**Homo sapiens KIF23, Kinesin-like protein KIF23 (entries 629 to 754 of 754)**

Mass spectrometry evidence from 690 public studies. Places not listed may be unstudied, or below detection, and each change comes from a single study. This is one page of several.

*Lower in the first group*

GPX1 shRNA knockdown vs non-targeting control shRNA — human T-5H-FC#1 myxoid liposarcoma model cells transduced with lentiviral shRNA, grown as adherent monolayer cultures — 1.6× (n=3)
day 90 vs day 60 — intact dorsal forebrain-enriched telencephalic organoids grown from human H9 embryonic stem cells — 1.8× (n=3)
Semliki Forest virus infection vs mock — human THP-1 cells — 1.8× (n=4)
TNF plus cycloheximide (24 h) vs before treatment — culture supernatant of human THP-1 cells — 2.1× (n=4)
PMA-differentiated M0 macrophages vs undifferentiated THP-1 monocytes — PMA-differentiated human THP-1 macrophages vs human THP-1 cells — quantified only in THP-1 monocytes (n=3)
Nutlin-3a (24 h) vs DMSO, in parental cells — human U2OS osteosarcoma cells — 2.8× (n=10)
Nutlin-3a (24 h) vs DMSO, in RFX7 knock-out cells — human U2OS osteosarcoma cells — 4.7× (n=10)
TBXT-inhibiting DARPin D4 vs control DARPin E3_5, both with non-targeting sgRNA — human UM-Chor1 chordoma cells expressing Cas9 — 2.6× (n=3)
TBXT-inhibiting DARPin D4 vs control DARPin E3_5, both with IGFBP3 knockout — human UM-Chor1 chordoma cells expressing Cas9 — 2.4× (n=3)
100 mM ethanol for 48 h vs untreated — human VL-17A cells (HepG2 derivative overexpressing alcohol dehydrogenase and CYP2E1) — 1.6× (n=5)
aging vs control — human WI-38 fibroblast cells — 7×

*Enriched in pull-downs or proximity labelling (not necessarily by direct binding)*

anti-SND1 pull-down vs IgG, uninfected cells — co-immunoprecipitations from human A549-ACE2 cells — 6.1× (n=2)
anti-SND1 pull-down vs IgG, SARS-CoV-2 infected cells — co-immunoprecipitations from human A549-ACE2 cells — 5.6× (n=2)
BirA*-TLK2 pull-down vs BirA* alone — streptavidin pull-downs of biotinylated proteins from human AD-293 cells transiently expressing BirA* fusions, grown with biotin — 4.8× (n=9)
45S rRNA FISH+ labeling vs control — streptavidin pull-downs of biotinylated proteins from fixed human cultured cells — quantified only in 45S rRNA FISH+ (n=3)
ADAR1 p110 wild-type bait vs GFP control bait, no interferon — tagged-bait pull-downs from human Flp-In T-REx 293 cells — quantified only in p110 WT untreated (n=3)
ADAR1 p150 wild-type bait vs GFP control bait, no interferon — tagged-bait pull-downs from human Flp-In T-REx 293 cells — quantified only in p150 WT untreated (n=2)
ADAR1 p110 wild-type bait vs GFP control bait, interferon treated — tagged-bait pull-downs from human Flp-In T-REx 293 cells — 54× (n=3)
ADAR1 p150 wild-type bait vs GFP control bait, interferon treated — tagged-bait pull-downs from human Flp-In T-REx 293 cells — 16× (n=3)
BirA-ADAR1 p110 vs BirA-GFP, untreated — BioID proximity-labeling pull-downs from human Flp-In T-REx 293 cells — quantified only in p110 untreated (n=3)
BirA-ADAR1 p110 EAA mutant vs BirA-GFP, untreated — BioID proximity-labeling pull-downs from human Flp-In T-REx 293 cells — quantified only in p110 EAA untreated (n=3)
BirA-ADAR1 p110 EAA mutant vs BirA-GFP, both interferon alpha 2a treated — BioID proximity-labeling pull-downs from human Flp-In T-REx 293 cells — quantified only in p110 EAA IFN (n=3)
TurboID-PARP7 pull-down vs parental cells without TurboID — streptavidin pull-downs of biotinylated proteins from human HAP1 cells — 7.4× (n=3)
SRBD1-HA pull-down vs parental cells without HA tag — anti-HA pull-downs from formaldehyde-crosslinked human HAP1 cells — 2× (n=4)
ZC3H4-TurboID pull-down vs wild-type control pull-down — streptavidin pull-downs from human HCT116 cells — 9.4× (n=5)
full-length RNPS1-UltraID vs NLS-UltraID control — streptavidin pull-downs of biotinylated proteins from human HEK293 Flp-In T-REx cells expressing Myc-UltraID constructs — 3.5× (n=4)
N-terminal BirA-PAX3-FOXO1 proximity labelling vs BirA alone — streptavidin pull-downs of biotinylated proteins from human HEK293T cells — 2.9× (n=4)
C-terminal BirA-PAX3-FOXO1 proximity labelling vs BirA alone — streptavidin pull-downs of biotinylated proteins from human HEK293T cells — 2.9× (n=4)
organic solvent extraction followed by Ti4+-IMAC capture vs total cell lysate — human 293T cells — 14× (n=3)
organic solvent extraction of cross-linked nucleic acid-protein complexes vs total cell lysate — human 293T cells — 6.3× (n=3)
APEX2-SEC13 vs APEX2 alone, in TECPR2 mutant cells — human 293T cells expressing APEX2 alone or APEX2-tagged ER exit site components — 3.2× (n=4)
TMEM192-3xHA vs TMEM192-2xFLAG IP, in parental cells — lysosome immunoprecipitations from human 293T cells expressing tagged TMEM192 — 3.7× (n=4)
TurboID-FOXI1 pull-down vs TurboID alone — streptavidin pull-downs from human 293T cells expressing TurboID — 5.3× (n=3)
TRMT112-BirA* pull-down vs BirA* alone — BioID streptavidin pull-downs from human HEK293T cells — 3.1× (n=5)
TRMT112-BirA* pull-down vs eGFP-BirA* — BioID streptavidin pull-downs from human HEK293T cells — 3× (n=5)
nucleosome pull-down vs empty beads — streptavidin-bead pull-downs from human HEK293T cell lysate — quantified only in nucleosome (n=3)
GFP-SPP anti-GFP pull-down vs GFP alone anti-GFP pull-down — immunoprecipitates from human HEK293T cells — quantified only in anti-GFP, GFP-SPP (n=3)
induced MC089-FLAG pull-down vs empty vector pull-down — anti-FLAG pull-downs from human HEK293T cells — 11× (n=4)
EV RNA-tagged pull-down vs control, 3 h co-incubation — RNA-binding protein pull-downs from human Jurkat T cells co-incubated with EVs from RBE cells — quantified only in EV RNA 3 h (n=3)
EV RNA-tagged pull-down vs control, 5 h co-incubation — RNA-binding protein pull-downs from human Jurkat T cells co-incubated with EVs from RBE cells — quantified only in EV RNA 5 h (n=3)
GFP-USP7 pull-down vs GFP alone — anti-GFP pull-downs from human K562 cells — 4× (n=3)
AS25 monobody pull-down vs HA4 Y87A control monobody pull-down — streptavidin pull-downs with biotinylated monobodies from human K562 cell lysate — quantified only in AS25 (n=3)
MCAM-BirA*-HA pull-down vs Lyn11-BirA*-HA pull-down — BioID streptavidin pull-downs from human melanoma cells — 29× (n=3)
miniTurbo-mCherry-p62 proximity labelling vs mCherry-p62 without miniTurbo — streptavidin pull-downs of biotinylated proteins from human RPE1 cells stably expressing mCherry-p62 — 3.7× (n=4)
TRF2 ChIP vs IgG ChIP — anti-TRF2 ChIP from crosslinked human U2OS cells vs anti-IgG ChIP from crosslinked human U2OS cells — 3× (n=4)
ARID1A antibody pull-down vs IgG control — anti-ARID1A co-immunoprecipitations from human UROtsa urothelial cells — 3× (n=3)

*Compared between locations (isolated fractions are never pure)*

nucleus vs cytoplasm in mock-infected cells — Homo sapiens cultured cells — 14× higher (n=4)
immortalized HCMEC/D3 cells vs primary HBMVEC — Homo sapiens — 3.4× higher (n=3)
nuclear fraction vs cytoplasmic fraction — Homo sapiens HEK293F cells — quantified only in nucleus input (n=4)
microsomes vs cell lysate — human HEK293T cells expressing cleavable epitope-tagged REEP5 — 2.1× lower (n=3)
microsomes vs cell lysate — human HEK293T cells expressing cleavable epitope-tagged SEC61b — 1.9× lower (n=3)
HepG2 cells vs PH5CH hepatocytes — Homo sapiens — 13× lower (n=3)
HT-29 cells vs iPSCs — Homo sapiens — 1.7× higher (n=3)
HUVECs vs iPSCs — Homo sapiens — 18× lower (n=3)
30,000 g pellet vs 10,000 g pellet — extracellular vesicles from conditioned medium of human Jurkat cells — 2× lower (n=3)
100,000 g pellet vs 10,000 g pellet — extracellular vesicles from conditioned medium of human Jurkat cells — 16× lower (n=3)
KURAMOCHI vs OVSAHO cells — Homo sapiens — 2.4× lower (n=6)
KURAMOCHI vs NIHOVCAR3 cells — Homo sapiens — 3.2× lower (n=6)
KURAMOCHI vs CAOV3 cells — Homo sapiens — 3.1× lower (n=6)
MoVes vs small EVs — extracellular vesicles from human MDA-MB-231 breast cancer cells — 10× higher (n=3)
MDA-MB-453 exosomes vs MCF7 exosomes — Homo sapiens extracellular vesicles — 2× higher (n=4)
nucleus vs whole cell input — human neural stem cells — 3.5× higher (n=4)
nucleus vs cytosol — human neural stem cells — 3.8× higher (n=4)
SCC-25 cells vs HSC-6 cells — Homo sapiens — 3.1× lower (n=3)
large extracellular vesicles vs cell lysate — human SW480 colorectal cancer cells — 70× higher (n=3)
small membrane-bound remnants vs cell lysate — human SW480 colorectal cancer cells — 2000× higher (n=3)
extracellular vesicles vs whole cell lysate — Homo sapiens trophectoderm stem cells — 9.9× higher (n=6)

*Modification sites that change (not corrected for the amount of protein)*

K398 acetylation (Q02241): HDAC3 knockout with catalytically inactive HDAC3 vs wild type — human HAP1 cells — 1.4× higher (n=3)
K444 acetylation (Q02241): HDAC3 knockout with catalytically inactive HDAC3 vs wild type — human HAP1 cells — 1.4× higher (n=3)
S160 phosphorylation (Q02241): cisplatin for 24 h vs untreated, V5-CT45 cells — human OVCAR5 ovarian cancer cells — 2.1× lower (n=4)
S160 phosphorylation (Q02241): vvDD-IL2 vaccinia virus infection vs mock — human PANC-1 pancreatic carcinoma cells — 1.4× lower (n=4)
S160 phosphorylation (Q02241): MRTX1257 (72 h) vs DMSO — human SW837 colorectal cancer cells — 1.6× lower (n=4)
S160 phosphorylation (Q02241): 10 µM L41 (72 h) vs untreated — human U251 glioblastoma cells — 1.7× higher (n=4)
S18 phosphorylation (Q02241): vvDD-IL2 vaccinia virus infection vs mock — human PANC-1 pancreatic carcinoma cells — 1.8× lower (n=4)
S301 phosphorylation (Q02241): DYRK1A(WT)-SFB overexpression vs parental — human RPE-1 retinal pigment epithelial cells — 2.3× lower (n=4)
S301 phosphorylation (Q02241): kinase-dead DYRK1A(K188R)-SFB vs wild-type DYRK1A-SFB overexpression — human RPE-1 retinal pigment epithelial cells — 2.2× higher (n=4)
S814 phosphorylation (Q02241): long-term estrogen-deprived (LTED) cells in their own estrogen-free medium vs parental cells in normal medium — human MCF7 breast cancer cells — 6.3× higher (n=3)
S814 phosphorylation (Q02241): 4 days vs 0 min of differentiation — human pluripotent stem cells differentiating into cerebral organoids — 1.9× lower (n=4)
S814 phosphorylation (Q02241): 8 days vs 0 min of differentiation — human pluripotent stem cells differentiating into cerebral organoids — 2.3× lower (n=4)
S867 phosphorylation (Q02241): cardiac progenitor cell EVs (30 min) vs PBS — human HMEC-1 microvascular endothelial cells — 1.6× higher (n=3)
S867 phosphorylation (Q02241): cisplatin for 24 h vs untreated, V5-CT45 cells — human OVCAR5 ovarian cancer cells — 2.1× lower (n=4)
S867 phosphorylation (Q02241): DYRK1B-SFB overexpression (doxycycline, 36 h) vs DYRK1B control line — human RPE1 epithelial cells — 2× lower (n=2)
S867 phosphorylation (Q02241): DYRK1A(WT)-SFB overexpression vs parental — human RPE-1 retinal pigment epithelial cells — 2.2× lower (n=4)
S867 phosphorylation (Q02241): kinase-dead DYRK1A(K188R)-SFB vs wild-type DYRK1A-SFB overexpression — human RPE-1 retinal pigment epithelial cells — 2.1× higher (n=4)
S867 phosphorylation (Q02241): LB-100 (4 µM, 12 h) vs untreated — human SW-480 colorectal adenocarcinoma cells — 2.1× lower (n=4)
S902 phosphorylation (Q02241): cardiac progenitor cell EVs (30 min) vs PBS — human HMEC-1 microvascular endothelial cells — 3× higher (n=3)
S902 phosphorylation (Q02241): calcium ionophore-derived EVs (30 min) vs PBS — human HMEC-1 microvascular endothelial cells — 2.3× lower (n=3)
S902 phosphorylation (Q02241): activation for 6 h vs unstimulated — human Jurkat T cells — 2.3× higher (n=3)
S902 phosphorylation (Q02241): activation for 18 h vs unstimulated — human Jurkat T cells — 2.5× higher (n=3)
S902 phosphorylation (Q02241): okadaic acid vs untreated — human retinal pigment epithelial cells — 1.6× lower (n=3)
S902 phosphorylation (Q02241): DYRK1B-SFB overexpression (doxycycline, 36 h) vs DYRK1B control line — human RPE1 epithelial cells — 1.5× lower (n=2)
S902 phosphorylation (Q02241): 4 days vs 0 min of differentiation — human pluripotent stem cells differentiating into cerebral organoids — 1.4× lower (n=4)
S902 phosphorylation (Q02241): 8 days vs 0 min of differentiation — human pluripotent stem cells differentiating into cerebral organoids — 1.5× lower (n=4)
S911 phosphorylation (Q02241): vvDD-IL2 vaccinia virus infection vs mock — human PANC-1 pancreatic carcinoma cells — 1.4× lower (n=4)
S911 phosphorylation (Q02241): DYRK1A(WT)-SFB overexpression vs parental — human RPE-1 retinal pigment epithelial cells — 2.8× lower (n=4)
S911 phosphorylation (Q02241): kinase-dead DYRK1A(K188R)-SFB vs wild-type DYRK1A-SFB overexpression — human RPE-1 retinal pigment epithelial cells — 2.8× higher (n=4)
S924 phosphorylation (Q02241): DYRK1A(WT)-SFB overexpression vs parental — human RPE-1 retinal pigment epithelial cells — 1.9× lower (n=4)
S924 phosphorylation (Q02241): kinase-dead DYRK1A(K188R)-SFB vs wild-type DYRK1A-SFB overexpression — human RPE-1 retinal pigment epithelial cells — 1.7× higher (n=4)
T382 phosphorylation (Q02241): DYRK1A(WT)-SFB overexpression vs parental — human RPE-1 retinal pigment epithelial cells — 1.7× lower (n=4)
T382 phosphorylation (Q02241): kinase-dead DYRK1A(K188R)-SFB vs wild-type DYRK1A-SFB overexpression — human RPE-1 retinal pigment epithelial cells — 1.8× higher (n=4)
T450 phosphorylation (Q02241): 30 min anti-IgM stimulation vs unstimulated, both with DMSO solvent — human BL-2 Burkitt lymphoma cells — 1.4× lower (n=2)
T450 phosphorylation (Q02241): Salmonella infection (30 min) vs uninfected — human HCT116 cells — 1.8× lower (n=3)
T450 phosphorylation (Q02241): Salmonella infection (2 h) vs uninfected — human HCT116 cells — 2.3× lower (n=3)
T450 phosphorylation (Q02241): vvDD-IL2 vaccinia virus infection vs mock — human PANC-1 pancreatic carcinoma cells — 2.1× lower (n=4)
T450 phosphorylation (Q02241): DYRK1A(WT)-SFB overexpression vs parental — human RPE-1 retinal pigment epithelial cells — 3.2× lower (n=4)
T450 phosphorylation (Q02241): kinase-dead DYRK1A(K188R)-SFB vs wild-type DYRK1A-SFB overexpression — human RPE-1 retinal pigment epithelial cells — 3.2× higher (n=4)
T450 phosphorylation (Q02241): LB-100 (4 µM, 12 h) vs untreated — human SW-480 colorectal adenocarcinoma cells — 4.4× higher (n=4)
T450 phosphorylation (Q02241): MRTX1257 (72 h) vs DMSO — human SW837 colorectal cancer cells — 1.7× lower (n=4)
T738 phosphorylation (Q02241): hypoxia and glucose deprivation vs normoxia and glucose-replete — human 5637 bladder cancer cells — 2× lower (n=3)
T738 phosphorylation (Q02241): 30 min anti-IgM stimulation vs unstimulated, both with DMSO solvent — human BL-2 Burkitt lymphoma cells — 1.4× lower (n=2)
T738 phosphorylation (Q02241): vvDD-IL2 vaccinia virus infection vs mock — human PANC-1 pancreatic carcinoma cells — 1.9× lower (n=4)
T738 phosphorylation (Q02241): DYRK1A(WT)-SFB overexpression vs parental — human RPE-1 retinal pigment epithelial cells — 2.1× lower (n=4)
T738 phosphorylation (Q02241): kinase-dead DYRK1A(K188R)-SFB vs wild-type DYRK1A-SFB overexpression — human RPE-1 retinal pigment epithelial cells — 2× higher (n=4)
T738 phosphorylation (Q02241): LB-100 (4 µM, 12 h) vs untreated — human SW-480 colorectal adenocarcinoma cells — 2.1× higher (n=4)
T913 phosphorylation (Q02241): activation for 6 h vs unstimulated — human Jurkat T cells — 2.1× higher (n=3)
T913 phosphorylation (Q02241): activation for 18 h vs unstimulated — human Jurkat T cells — 2.9× higher (n=3)
T913 phosphorylation (Q02241): vvDD-IL2 vaccinia virus infection vs mock — human PANC-1 pancreatic carcinoma cells — 1.6× lower (n=4)
T913 phosphorylation (Q02241): DYRK1A(WT)-SFB overexpression vs parental — human RPE-1 retinal pigment epithelial cells — 2.5× lower (n=4)
T913 phosphorylation (Q02241): kinase-dead DYRK1A(K188R)-SFB vs wild-type DYRK1A-SFB overexpression — human RPE-1 retinal pigment epithelial cells — 2.5× higher (n=4)
T927 phosphorylation (Q02241): 10% serum (10 min) vs untreated — human HaCaT cells — 6.4× higher (n=4)
T927 phosphorylation (Q02241): DYRK1A(WT)-SFB overexpression vs parental — human RPE-1 retinal pigment epithelial cells — 2.2× lower (n=4)
T927 phosphorylation (Q02241): kinase-dead DYRK1A(K188R)-SFB vs wild-type DYRK1A-SFB overexpression — human RPE-1 retinal pigment epithelial cells — 1.9× higher (n=4)
Y582 tyrosine phosphorylation (Q02241): CSK inhibitor (15 min) vs DMSO — human DOHH2 B-cell lymphoma cells — 1.8× lower (n=3)
Y582 tyrosine phosphorylation (Q02241): CSK inhibitor (120 min) vs DMSO — human DOHH2 B-cell lymphoma cells — 2.3× lower (n=3)
Y881 tyrosine phosphorylation (Q02241): CSK inhibitor (15 min) vs DMSO — human DOHH2 B-cell lymphoma cells — 2.4× lower (n=3)
Y881 phosphorylation (Q02241): 10% serum (10 min) vs untreated — human HepG2 cells — 26× higher (n=4)